**Rattus norvegicus Scn8a (Sodium channel protein type 8 subunit alpha)**

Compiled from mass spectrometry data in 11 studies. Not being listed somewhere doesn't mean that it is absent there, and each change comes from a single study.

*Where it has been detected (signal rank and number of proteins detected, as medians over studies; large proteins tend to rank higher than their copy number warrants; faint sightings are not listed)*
trigeminal ganglion	no. 1400 of 4800 (1 study)
hippocampus	no. 2800 of 8000 (3 studies, 1800 to 3600)
cerebellar white matter	no. 2200 of 4900 (1 study)
brain	no. 2600 of 5500 (2 studies, 1300 to 4000)
testis	no. 1900 of 2900 (1 study)
spinal cord	no. 2800 of 5500 (2 studies, 2000 to 3500)
frontal cortex	no. 3900 of 6700 (1 study)
cerebellum molecular layer	no. 3500 of 5100 (1 study)

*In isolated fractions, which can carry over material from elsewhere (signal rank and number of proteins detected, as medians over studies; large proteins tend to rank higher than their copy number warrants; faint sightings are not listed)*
cortical neurons, cell surface	no. 130 of 830 (1 study)

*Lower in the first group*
NHE6 knockout vs wild type [hippocampus of 8.5-month-old male rats]: 1.5x (n=7)

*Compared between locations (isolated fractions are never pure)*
liver vs brain [Rattus norvegicus]: 6.4x lower (n=8, technical repeats)